Pseudomonas aeruginosa phoU, Phosphate-specific transport system accessory protein PhoU homolog

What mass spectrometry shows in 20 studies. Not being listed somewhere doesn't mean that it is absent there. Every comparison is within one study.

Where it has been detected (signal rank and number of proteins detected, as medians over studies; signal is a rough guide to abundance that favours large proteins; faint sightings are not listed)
* pellicle biofilm: rank 600 of 1800 (1 study)
* cultured cells (Pseudomonas aeruginosa with Pseudomonas phage WCHPA-P1): rank 1000 of 3400 (1 study)
* cultured cells (Pseudomonas aeruginosa with Pseudomonas phage phiKZ): rank 1200 of 3000 (2 studies, 1100 to 1300)
* cultured cells: rank 1200 of 2800 (14 studies, middle half 840 to 1500)
* intracellular in epithelial cells (Pseudomonas aeruginosa with Homo sapiens): rank 2800 of 4200 (1 study)

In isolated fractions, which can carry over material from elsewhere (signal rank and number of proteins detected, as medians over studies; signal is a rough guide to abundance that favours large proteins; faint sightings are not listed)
* cultured cells, membranes: rank 840 of 3600 (1 study)

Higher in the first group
* SsoPox W263I lactonase vs inactive SsoPox 5A8 [Pseudomonas aeruginosa PA14 cultures]: 3.5x (n=4)
* SsoPox W263I plus GcL lactonases vs inactive SsoPox 5A8 [Pseudomonas aeruginosa PA14 cultures]: 3.4x (n=4)

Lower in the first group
* nutrient-replete growth vs 48 h nitrogen starvation [Pseudomonas aeruginosa UCBPP-PA14 cells in MOPS minimal medium]: 1.5x (n=4)

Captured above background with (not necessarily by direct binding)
* heme probe IW39 vs DMSO, cells grown in minimal medium [probe-labelled, biotin-enriched proteins from Pseudomonas aeruginosa PAO1 cells]: 3.3x (n=4)
* heme probe IW02 vs DMSO [probe-labelled, biotin-enriched proteins from Pseudomonas aeruginosa PAO1 cells]: 2.6x (n=4)